## DOMON domain-containing protein (CELE_T10E9.3) in Caenorhabditis elegans [O01603]

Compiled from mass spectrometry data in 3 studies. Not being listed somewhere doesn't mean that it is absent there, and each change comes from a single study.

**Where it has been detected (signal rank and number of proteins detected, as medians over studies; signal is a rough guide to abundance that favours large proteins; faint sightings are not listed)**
young adult [rank 2100 of 5200 (2 studies, 1900 to 2200)]

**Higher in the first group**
UV-B (60 mJ/cm2, 6 h) vs mock treatment [whole L1 larvae of Caenorhabditis elegans (wild type N2)]: 1.6× (n=5)

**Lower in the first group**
cisplatin (300 ug/ml, 6 h) vs untreated [1-day-old adult Caenorhabditis elegans wild-type worms]: 3.8× (n=4)
cisplatin (300 ug/ml, 6 h) vs untreated, in sek-1 mutants [1-day-old adult Caenorhabditis elegans sek-1 mutant worms]: 2.7× (n=4)